# RHTO_04606 – Suppressor of G2 allele of SKP1, Rhodotorula toruloides

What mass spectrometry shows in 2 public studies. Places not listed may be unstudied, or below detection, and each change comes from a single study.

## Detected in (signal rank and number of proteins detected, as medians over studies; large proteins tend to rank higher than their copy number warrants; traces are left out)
- cultured cells	#490 of 2600 (2 studies, 360 to 630)

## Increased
- adapted strain with 20 mmol/L H2O2 (171 h) vs parental strain without H2O2 (168 h), both in late stationary phase — Rhodotorula toruloides cells grown on xylose in batch bioreactors — 1.5x (n=3)

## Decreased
- xylose vs glucose as carbon source, exponential phase — Rhodotorula toruloides CCT 7815 cells grown in batch bioreactors in chemically defined mineral medium — 7.5x (n=2)